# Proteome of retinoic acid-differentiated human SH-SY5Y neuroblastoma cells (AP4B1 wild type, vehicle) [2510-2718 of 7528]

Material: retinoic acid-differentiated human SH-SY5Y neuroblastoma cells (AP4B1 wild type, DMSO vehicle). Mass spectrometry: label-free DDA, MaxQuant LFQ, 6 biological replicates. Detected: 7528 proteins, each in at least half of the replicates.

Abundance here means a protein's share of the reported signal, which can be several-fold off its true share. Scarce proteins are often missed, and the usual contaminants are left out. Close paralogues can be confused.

| symbol | accession | description | amount (ppm) | found in |
| --- | --- | --- | --- | --- |
| RRP9 | O43818 | U3 small nucleolar RNA-interacting protein 2 | 48 | 6/6 |
| KIF11 | P52732 | Kinesin-like protein KIF11 | 48 | 6/6 |
| ARFGAP1 | Q8N6T3 | ADP-ribosylation factor GTPase-activating protein 1 | 48 | 6/6 |
| SPAG7 | O75391 | Sperm-associated antigen 7 | 48 | 6/6 |
| THTPA | Q9BU02 | Thiamine-triphosphatase | 48 | 6/6 |
| LIN7C | Q9NUP9 | Protein lin-7 homolog C | 48 | 6/6 |
| CEBPZ | Q03701 | CCAAT/enhancer-binding protein zeta | 48 | 6/6 |
| CRISPLD1 | Q9H336 | Cysteine-rich secretory protein LCCL domain-containing 1 | 48 | 6/6 |
| CRACD | Q6ZU35 | Capping protein-inhibiting regulator of actin dynamics | 48 | 6/6 |
| CELF3 | Q5SZQ8 | CUGBP Elav-like family member 3 | 48 | 6/6 |
| GOLIM4 | O00461 | Golgi integral membrane protein 4 | 48 | 6/6 |
| CSNK1A1 | P48729 | Casein kinase I isoform alpha | 48 | 6/6 |
| RPF2 | Q9H7B2 | Ribosome production factor 2 homolog | 48 | 6/6 |
| NBDY | A0A0U1RRE5 | Negative regulator of P-body association | 48 | 6/6 |
| GID8 | Q9NWU2 | Glucose-induced degradation protein 8 homolog | 48 | 6/6 |
| MRPL41 | Q8IXM3 | Large ribosomal subunit protein mL41 | 48 | 6/6 |
| CASP6 | P55212 | Caspase-6 | 48 | 6/6 |
| NRDC | O43847 | Nardilysin | 48 | 6/6 |
| WTAP | Q15007 | Pre-mRNA-splicing regulator WTAP | 48 | 6/6 |
| SMNDC1 | O75940 | Survival of motor neuron-related-splicing factor 30 | 48 | 6/6 |
| ASS1 | P00966 | Argininosuccinate synthase | 48 | 6/6 |
| ORC4 | O43929 | Origin recognition complex subunit 4 | 47 | 6/6 |
| TMEM126A | Q9H061 | Transmembrane protein 126A | 47 | 6/6 |
| USP11 | P51784 | Ubiquitin carboxyl-terminal hydrolase 11 | 47 | 6/6 |
| CCDC50 | Q8IVM0 | Coiled-coil domain-containing protein 50 | 47 | 6/6 |
| SEC23IP | Q9Y6Y8 | SEC23-interacting protein | 47 | 6/6 |
| NCBP2 | P52298 | Nuclear cap-binding protein subunit 2 | 47 | 6/6 |
| SLC16A1 | P53985 | Monocarboxylate transporter 1 | 47 | 6/6 |
| KRAS | P01116 | GTPase KRas | 47 | 6/6 |
| HSPA2 | P54652 | Heat shock-related 70 kDa protein 2 | 47 | 6/6 |
| GLMN | Q92990 | Glomulin | 47 | 6/6 |
| AKT3 | Q9Y243 | RAC-gamma serine/threonine-protein kinase | 47 | 6/6 |
| IK | Q13123 | Protein Red | 47 | 6/6 |
| COLEC11 | Q9BWP8 | Collectin-11 | 47 | 6/6 |
| EXOSC7 | Q15024 | Exosome complex component RRP42 | 47 | 6/6 |
| FSD1 | Q9BTV5 | Fibronectin type III and SPRY domain-containing protein 1 | 47 | 6/6 |
| ACADSB | P45954 | Short/branched chain specific acyl-CoA dehydrogenase, mitochondrial | 47 | 6/6 |
| NGLY1 | Q96IV0 | Peptide-N(4)-(N-acetyl-beta-glucosaminyl)asparagine amidase | 47 | 6/6 |
| DNMT3A | Q9Y6K1 | DNA (cytosine-5)-methyltransferase 3A | 47 | 6/6 |
| DNAJC10 | Q8IXB1 | DnaJ homolog subfamily C member 10 | 47 | 6/6 |
| GAB2 | Q9UQC2 | GRB2-associated-binding protein 2 | 47 | 6/6 |
| KBTBD2 | Q8IY47 | Kelch repeat and BTB domain-containing protein 2 | 47 | 6/6 |
| NDUFS7 | O75251 | NADH dehydrogenase [ubiquinone] iron-sulfur protein 7, mitochondrial | 47 | 6/6 |
| DENND5B | Q6ZUT9 | DENN domain-containing protein 5B | 47 | 6/6 |
| NKAP | Q8N5F7 | NF-kappa-B-activating protein | 47 | 6/6 |
| KDM1A | O60341 | Lysine-specific histone demethylase 1A | 47 | 6/6 |
| VRK1 | Q99986 | Serine/threonine-protein kinase VRK1 | 47 | 6/6 |
| SLC7A5 | Q01650 | Large neutral amino acids transporter small subunit 1 | 47 | 6/6 |
| NRCAM | Q92823 | Neuronal cell adhesion molecule | 47 | 6/6 |
| TOMM5 | Q8N4H5 | Mitochondrial import receptor subunit TOM5 homolog | 47 | 6/6 |
| TIMP3 | P35625 | Metalloproteinase inhibitor 3 | 47 | 6/6 |
| CFAP20 | Q9Y6A4 | Cilia- and flagella-associated protein 20 | 47 | 6/6 |
| SRR | Q9GZT4 | Serine racemase | 47 | 6/6 |
| NUP43 | Q8NFH3 | Nucleoporin Nup43 | 47 | 6/6 |
| UBXN4 | Q92575 | UBX domain-containing protein 4 | 47 | 6/6 |
| PLBD2 | Q8NHP8 | Putative phospholipase B-like 2 | 47 | 6/6 |
| ILKAP | Q9H0C8 | Integrin-linked kinase-associated serine/threonine phosphatase 2C | 47 | 6/6 |
| ANKFY1 | Q9P2R3 | Rabankyrin-5 | 47 | 6/6 |
| SCAF4 | O95104 | SR-related and CTD-associated factor 4 | 47 | 6/6 |
| GADD45GIP1 | Q8TAE8 | Large ribosomal subunit protein mL64 | 47 | 6/6 |
| CWC27 | Q6UX04 | Spliceosome-associated protein CWC27 homolog | 47 | 6/6 |
| GABPA | Q06546 | GA-binding protein alpha chain | 47 | 6/6 |
| HCCS | P53701 | Holocytochrome c-type synthase | 47 | 6/6 |
| METAP1 | P53582 | Methionine aminopeptidase 1 | 47 | 6/6 |
| STRN4 | Q9NRL3 | Striatin-4 | 47 | 6/6 |
| DCPS | Q96C86 | m7GpppX diphosphatase | 46 | 6/6 |
| PIGT | Q969N2 | GPI-anchor transamidase component PIGT | 46 | 6/6 |
| DBT | P11182 | Lipoamide acyltransferase component of branched-chain alpha-keto acid dehydrogenase complex, mitochondrial | 46 | 6/6 |
| MRPS17 | Q9Y2R5 | Small ribosomal subunit protein uS17m | 46 | 6/6 |
| TBCC | Q15814 | Tubulin-specific chaperone C | 46 | 6/6 |
| ZC3H4 | Q9UPT8 | Zinc finger CCCH domain-containing protein 4 | 46 | 6/6 |
| TFAP2B | Q92481 | Transcription factor AP-2-beta | 46 | 6/6 |
| KIFAP3 | Q92845 | Kinesin-associated protein 3 | 46 | 6/6 |
| THOC5 | Q13769 | THO complex subunit 5 | 46 | 6/6 |
| SLC1A5 | Q15758 | Neutral amino acid transporter B(0) | 46 | 6/6 |
| RBM22 | Q9NW64 | Pre-mRNA-splicing factor RBM22 | 46 | 6/6 |
| CTR9 | Q6PD62 | RNA polymerase-associated protein CTR9 homolog | 46 | 6/6 |
| SRPRA | P08240 | Signal recognition particle receptor subunit alpha | 46 | 6/6 |
| POLR2D | O15514 | DNA-directed RNA polymerase II subunit RPB4 | 46 | 6/6 |
| GLYR1 | Q49A26 | Cytokine-like nuclear factor N-PAC | 46 | 6/6 |
| SETD1B | Q9UPS6 | Histone-lysine N-methyltransferase SETD1B | 46 | 6/6 |
| TSC22D3 | Q99576 | TSC22 domain family protein 3 | 46 | 6/6 |
| MAP2K4 | P45985 | Dual specificity mitogen-activated protein kinase kinase 4 | 46 | 6/6 |
| PPIE | Q9UNP9 | Peptidyl-prolyl cis-trans isomerase E | 46 | 6/6 |
| SH3GLB1 | Q9Y371 | Endophilin-B1 | 46 | 6/6 |
| CLPX | O76031 | ATP-dependent clpX-like chaperone, mitochondrial | 46 | 6/6 |
| EHD4 | Q9H223 | EH domain-containing protein 4 | 46 | 6/6 |
| ORMDL1 | Q9P0S3 | ORM1-like protein 1 | 46 | 6/6 |
| ILVBL | A1L0T0 | 2-hydroxyacyl-CoA lyase 2 | 46 | 6/6 |
| CRNKL1 | Q9BZJ0 | Crooked neck-like protein 1 | 46 | 6/6 |
| ALDH1B1 | P30837 | Aldehyde dehydrogenase X, mitochondrial | 46 | 6/6 |
| NOL3 | O60936 | Nucleolar protein 3 | 46 | 6/6 |
| GNPAT | O15228 | Dihydroxyacetone phosphate acyltransferase | 46 | 6/6 |
| CAP2 | P40123 | Adenylyl cyclase-associated protein 2 | 46 | 6/6 |
| GNL3 | Q9BVP2 | Guanine nucleotide-binding protein-like 3 | 46 | 6/6 |
| CBX2 | Q14781 | Chromobox protein homolog 2 | 46 | 6/6 |
| TP53I11 | O14683 | Tumor protein p53-inducible protein 11 | 46 | 6/6 |
| ABR | Q12979 | Active breakpoint cluster region-related protein | 46 | 6/6 |
| TOR1AIP2 | Q8NFQ8 | Torsin-1A-interacting protein 2 | 46 | 6/6 |
| EPM2AIP1 | Q7L775 | EPM2A-interacting protein 1 | 46 | 6/6 |
| EMC8 | O43402 | ER membrane protein complex subunit 8 | 46 | 6/6 |
| ADNP | Q9H2P0 | Activity-dependent neuroprotector homeobox protein | 46 | 6/6 |
| GPR107 | Q5VW38 | Protein GPR107 | 46 | 6/6 |
| PIP4K2C | Q8TBX8 | Phosphatidylinositol 5-phosphate 4-kinase type-2 gamma | 46 | 6/6 |
| KLHL13 | Q9P2N7 | Kelch-like protein 13 | 46 | 6/6 |
| MRPL53 | Q96EL3 | Large ribosomal subunit protein mL53 | 46 | 6/6 |
| ELP1 | O95163 | Elongator complex protein 1 | 45 | 6/6 |
| ELP2 | Q6IA86 | Elongator complex protein 2 | 45 | 6/6 |
| NMD3 | Q96D46 | 60S ribosomal export protein NMD3 | 45 | 6/6 |
| LRRFIP1 | Q32MZ4 | Leucine-rich repeat flightless-interacting protein 1 | 45 | 6/6 |
| ELOA | Q14241 | Elongin-A | 45 | 6/6 |
| SSU72 | Q9NP77 | RNA polymerase II subunit A C-terminal domain phosphatase SSU72 | 45 | 6/6 |
| PKN1 | Q16512 | Serine/threonine-protein kinase N1 | 45 | 6/6 |
| TTYH3 | Q9C0H2 | Protein tweety homolog 3 | 45 | 6/6 |
| SUMF2 | Q8NBJ7 | Inactive C-alpha-formylglycine-generating enzyme 2 | 45 | 6/6 |
| DNMT1 | P26358 | DNA (cytosine-5)-methyltransferase 1 | 45 | 6/6 |
| LAMA5 | O15230 | Laminin subunit alpha-5 | 45 | 6/6 |
| REPS1 | Q96D71 | RalBP1-associated Eps domain-containing protein 1 | 45 | 6/6 |
| FMNL2 | Q96PY5 | Formin-like protein 2 | 45 | 6/6 |
| CPLX1 | O14810 | Complexin-1 | 45 | 6/6 |
| POTEE | Q6S8J3 | POTE ankyrin domain family member E | 45 | 5/6 |
| RABGAP1 | Q9Y3P9 | Rab GTPase-activating protein 1 | 45 | 6/6 |
| PUM3 | Q15397 | Pumilio homolog 3 | 45 | 6/6 |
| ASL | P04424 | Argininosuccinate lyase | 45 | 6/6 |
| PPP4R2 | Q9NY27 | Serine/threonine-protein phosphatase 4 regulatory subunit 2 | 45 | 6/6 |
| DPCD | Q9BVM2 | Protein DPCD | 45 | 6/6 |
| CACNA2D2 | Q9NY47 | Voltage-dependent calcium channel subunit alpha-2/delta-2 | 45 | 6/6 |
| VPS16 | Q9H269 | Vacuolar protein sorting-associated protein 16 homolog | 45 | 6/6 |
| UBE2T | Q9NPD8 | Ubiquitin-conjugating enzyme E2 T | 45 | 6/6 |
| VPS13C | Q709C8 | Intermembrane lipid transfer protein VPS13C | 45 | 6/6 |
| THOC6 | Q86W42 | THO complex subunit 6 | 45 | 6/6 |
| NUP153 | P49790 | Nuclear pore complex protein Nup153 | 45 | 6/6 |
| MED16 | Q9Y2X0 | Mediator of RNA polymerase II transcription subunit 16 | 45 | 6/6 |
| ZNF557 | Q8N988 | Zinc finger protein 557 | 45 | 4/6 |
| DDX47 | Q9H0S4 | Probable ATP-dependent RNA helicase DDX47 | 45 | 6/6 |
| RSL24D1 | Q9UHA3 | Probable ribosome biogenesis protein RLP24 | 45 | 6/6 |
| GIT1 | Q9Y2X7 | ARF GTPase-activating protein GIT1 | 45 | 6/6 |
| PIGK | Q92643 | GPI-anchor transamidase | 45 | 6/6 |
| NDUFB5 | O43674 | NADH dehydrogenase [ubiquinone] 1 beta subcomplex subunit 5, mitochondrial | 45 | 6/6 |
| CHST14 | Q8NCH0 | Carbohydrate sulfotransferase 14 | 45 | 6/6 |
| TRIM24 | O15164 | Transcription intermediary factor 1-alpha | 45 | 6/6 |
| MAD1L1 | Q9Y6D9 | Mitotic spindle assembly checkpoint protein MAD1 | 45 | 6/6 |
| EIF4G3 | O43432 | Eukaryotic translation initiation factor 4 gamma 3 | 45 | 6/6 |
| MVB12B | Q9H7P6 | Multivesicular body subunit 12B | 45 | 6/6 |
| GIGYF2 | Q6Y7W6 | GRB10-interacting GYF protein 2 | 45 | 6/6 |
| GTF2A2 | P52657 | Transcription initiation factor IIA subunit 2 | 45 | 6/6 |
| UTP4 | Q969X6 | U3 small nucleolar RNA-associated protein 4 homolog | 45 | 6/6 |
| AFDN | P55196 | Afadin | 45 | 6/6 |
| UBL4A | P11441 | Ubiquitin-like protein 4A | 45 | 6/6 |
| PRR36 | Q9H6K5 | Proline-rich protein 36 | 44 | 6/6 |
| TRAPPC3 | O43617 | Trafficking protein particle complex subunit 3 | 44 | 6/6 |
| HSPBP1 | Q9NZL4 | Hsp70-binding protein 1 | 44 | 6/6 |
| TMX3 | Q96JJ7 | Protein disulfide-isomerase TMX3 | 44 | 6/6 |
| ATG4B | Q9Y4P1 | Cysteine protease ATG4B | 44 | 6/6 |
| WDR12 | Q9GZL7 | Ribosome biogenesis protein WDR12 | 44 | 6/6 |
| FUNDC2 | Q9BWH2 | FUN14 domain-containing protein 2 | 44 | 6/6 |
| METAP2 | P50579 | Methionine aminopeptidase 2 | 44 | 6/6 |
| Q6ZSR9 | Q6ZSR9 | Uncharacterized protein FLJ45252 | 44 | 6/6 |
| PDXDC1 | Q6P996 | Pyridoxal-dependent decarboxylase domain-containing protein 1 | 44 | 6/6 |
| IBTK | Q9P2D0 | Inhibitor of Bruton tyrosine kinase | 44 | 6/6 |
| CHERP | Q8IWX8 | Calcium homeostasis endoplasmic reticulum protein | 44 | 6/6 |
| SEH1L | Q96EE3 | Nucleoporin SEH1 | 44 | 6/6 |
| DCTN6 | O00399 | Dynactin subunit 6 | 44 | 6/6 |
| PPP1R10 | Q96QC0 | Serine/threonine-protein phosphatase 1 regulatory subunit 10 | 44 | 6/6 |
| KDM2A | Q9Y2K7 | Lysine-specific demethylase 2A | 44 | 6/6 |
| NOL9 | Q5SY16 | Polynucleotide 5'-hydroxyl-kinase NOL9 | 44 | 6/6 |
| UNC13D | Q70J99 | Protein unc-13 homolog D | 44 | 6/6 |
| RBM33 | Q96EV2 | RNA-binding protein 33 | 44 | 6/6 |
| C11orf54 | Q9H0W9 | Ester hydrolase C11orf54 | 44 | 6/6 |
| GMPR2 | Q9P2T1 | GMP reductase 2 | 44 | 6/6 |
| COG6 | Q9Y2V7 | Conserved oligomeric Golgi complex subunit 6 | 44 | 6/6 |
| DDX52 | Q9Y2R4 | Probable ATP-dependent RNA helicase DDX52 | 44 | 6/6 |
| PPP1R9B | Q96SB3 | Neurabin-2 | 44 | 6/6 |
| NDUFAF2 | Q8N183 | NADH dehydrogenase [ubiquinone] 1 alpha subcomplex assembly factor 2 | 44 | 6/6 |
| MAGED1 | Q9Y5V3 | Melanoma-associated antigen D1 | 44 | 6/6 |
| POLRMT | O00411 | DNA-directed RNA polymerase, mitochondrial | 44 | 6/6 |
| TMEM214 | Q6NUQ4 | Transmembrane protein 214 | 44 | 6/6 |
| CEP41 | Q9BYV8 | Centrosomal protein of 41 kDa | 44 | 6/6 |
| GTF3C1 | Q12789 | General transcription factor 3C polypeptide 1 | 44 | 6/6 |
| BYSL | Q13895 | Bystin | 44 | 6/6 |
| SPC24 | Q8NBT2 | Kinetochore protein Spc24 | 44 | 6/6 |
| CBX8 | Q9HC52 | Chromobox protein homolog 8 | 44 | 6/6 |
| MRPL30 | Q8TCC3 | Large ribosomal subunit protein uL30m | 44 | 6/6 |
| RAI14 | Q9P0K7 | Ankycorbin | 44 | 6/6 |
| MRPL10 | Q7Z7H8 | Large ribosomal subunit protein uL10m | 43 | 6/6 |
| SDHC | Q99643 | Succinate dehydrogenase cytochrome b560 subunit, mitochondrial | 43 | 6/6 |
| PLOD1 | Q02809 | Procollagen-lysine,2-oxoglutarate 5-dioxygenase 1 | 43 | 6/6 |
| ZMYM4 | Q5VZL5 | Zinc finger MYM-type protein 4 | 43 | 6/6 |
| CYB5A | P00167 | Cytochrome b5 | 43 | 6/6 |
| PPIL2 | Q13356 | RING-type E3 ubiquitin-protein ligase PPIL2 | 43 | 6/6 |
| TMEM106B | Q9NUM4 | Transmembrane protein 106B | 43 | 6/6 |
| MASTL | Q96GX5 | Serine/threonine-protein kinase greatwall | 43 | 6/6 |
| WDR36 | Q8NI36 | WD repeat-containing protein 36 | 43 | 6/6 |
| COX7A2L | O14548 | Cytochrome c oxidase subunit 7A2-like, mitochondrial | 43 | 6/6 |
| CDC27 | P30260 | Cell division cycle protein 27 homolog | 43 | 6/6 |
| KDM3B | Q7LBC6 | Lysine-specific demethylase 3B | 43 | 6/6 |
| NME3 | Q13232 | Nucleoside diphosphate kinase 3 | 43 | 6/6 |
| SYT1 | P21579 | Synaptotagmin-1 | 43 | 6/6 |
| HID1 | Q8IV36 | Protein HID1 | 43 | 6/6 |
| CDKN2AIP | Q9NXV6 | CDKN2A-interacting protein | 43 | 6/6 |
| GLRX5 | Q86SX6 | Glutaredoxin-related protein 5, mitochondrial | 43 | 6/6 |
| C1D | Q13901 | Nuclear nucleic acid-binding protein C1D | 43 | 6/6 |
| POLR2L | P62875 | DNA-directed RNA polymerases I, II, and III subunit RPABC5 | 43 | 6/6 |
| NUP54 | Q7Z3B4 | Nucleoporin p54 | 43 | 6/6 |
| RING1 | Q06587 | E3 ubiquitin-protein ligase RING1 | 43 | 6/6 |
| ITGA1 | P56199 | Integrin alpha-1 | 43 | 6/6 |
| LRBA | P50851 | Lipopolysaccharide-responsive and beige-like anchor protein | 43 | 6/6 |
| GDAP2 | Q9NXN4 | Ganglioside-induced differentiation-associated protein 2 | 43 | 6/6 |
| EXOC3 | O60645 | Exocyst complex component 3 | 43 | 6/6 |